# Transcriptional repressor IclR (iclR) in Escherichia coli [P16528]

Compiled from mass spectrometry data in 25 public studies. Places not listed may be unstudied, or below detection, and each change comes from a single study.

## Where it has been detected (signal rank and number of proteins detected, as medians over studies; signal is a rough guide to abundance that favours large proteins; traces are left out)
* biofilm  no. 800 of 2500 (1 study)
* cultured cells (Escherichia coli with Escherichia virus T7)  no. 1300 of 2700 (1 study)
* cultured cells (Escherichia coli with Piromyces finnis)  no. 1000 of 1600 (1 study)
* cultured cells  no. 1300 of 2100 (17 studies, middle half 980 to 1400)

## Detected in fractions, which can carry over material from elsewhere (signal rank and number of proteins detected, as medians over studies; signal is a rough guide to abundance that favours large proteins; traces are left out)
* cultured cells, 50S ribosomal subunits  no. 64 of 560 (1 study)

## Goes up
* Escherichia coli K-12 MG1655 cultures | 5x rnpA49 amplification vs rnpA49 parent, both at 40 C | 2.4× (n=2)
* Escherichia coli BW25113 cells grown in Mueller Hinton broth, exponential phase | tolC ybjP double deletion vs wild type, exponential phase | 1.5× (n=3)

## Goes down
* Escherichia coli K-12 cells | editing-deficient IleRS vs wild-type IleRS, both with clpB deletion and valine added | 2.3× (n=4)
* Escherichia coli K-12 cells | valine added vs no addition, editing-deficient IleRS with clpB deletion | 1.8× (n=4)
* Escherichia coli K-12 cells | norvaline added vs no addition, editing-deficient IleRS with clpB deletion | 1.7× (n=4)
* Escherichia coli K-12 cells | valine added vs no addition, editing-deficient IleRS | 2.3× (n=4)
* Escherichia coli K-12 cells | norvaline added vs no addition, editing-deficient IleRS | 2.4× (n=4)
* Escherichia coli W3110 Δrha cells carrying a rhamnose-inducible expression vector, grown in LB | periplasmic hGH production (DsbA signal peptide) vs empty vector | 2.8× (n=3)
* Escherichia coli K-12 MG1655 cultures | 5x rnpA49 amplification vs rnpA49 parent, both at 30 C | 1.6× (n=2)
* Escherichia coli clinical isolate FI14 cultures in LB medium | recA deletion vs wild type, both treated with ciprofloxacin | 1.6× (n=6)

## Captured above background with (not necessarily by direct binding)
* pull-downs from Escherichia coli MG1655 lysate with His-tag immobilized DXPS | DXPS pull-down vs blank control | 4.6× (n=3, technical repeats)
* pull-downs from Escherichia coli MG1655 lysate with immobilized DXPS-ABP 1 adducts | DXPS-ABP 1 adduct pull-down vs biotin control | 2.8× (n=3, technical repeats)